**V5IF11 Putative rna-binding protein musashi/mrna cleavage and polyadenylation factor i complex, Ixodes ricinus**

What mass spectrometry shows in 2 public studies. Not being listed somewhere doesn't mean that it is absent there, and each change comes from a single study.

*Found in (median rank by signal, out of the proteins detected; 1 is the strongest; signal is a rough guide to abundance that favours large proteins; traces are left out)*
  midgut: #54 of 940 (2 studies, 48 to 60)

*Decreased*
  midgut of Ixodes ricinus nymphs; two days of feeding vs unfed: 2.5x (n=3)
  midgut of Ixodes ricinus nymphs; fully fed vs unfed: 2.1x (n=3)
  midgut of adult female Ixodes ricinus ticks; 3 days of feeding vs unfed: 1.9x (n=3)
  midgut of adult female Ixodes ricinus ticks; 5 days of feeding vs unfed: 1.8x (n=3)
  midgut of adult female Ixodes ricinus ticks; 4 days after detachment vs unfed: 1.9x (n=3)
  midgut of adult female Ixodes ricinus ticks; 6 days after detachment vs unfed: 1.7x (n=3)